**At2g16710 Iron-sulfur assembly protein IscA-like 1, mitochondrial, Arabidopsis thaliana**

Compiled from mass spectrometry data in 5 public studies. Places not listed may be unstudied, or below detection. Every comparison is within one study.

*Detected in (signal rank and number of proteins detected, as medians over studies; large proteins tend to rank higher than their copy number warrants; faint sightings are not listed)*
  whole plant	rank 4100 of 10000 (1 study)
  cell suspension culture	rank 3000 of 4800 (1 study)

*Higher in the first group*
  carbon starvation vs control with carbon, in atg7 knockout — Arabidopsis thaliana plants — 1.7x (n=4)

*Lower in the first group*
  pNHP1 line vs wild type — leaves of 28-day-old Arabidopsis thaliana plants — 1.7x (n=3)
  pNHP2 line vs wild type — leaves of 28-day-old Arabidopsis thaliana plants — 1.5x (n=3)

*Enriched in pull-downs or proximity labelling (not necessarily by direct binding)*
  MTF BirA mitochondrial pull-down vs wild-type control pull-down — streptavidin pull-downs of mitochondria from Arabidopsis thaliana root cell cultures — 2.5x (n=3)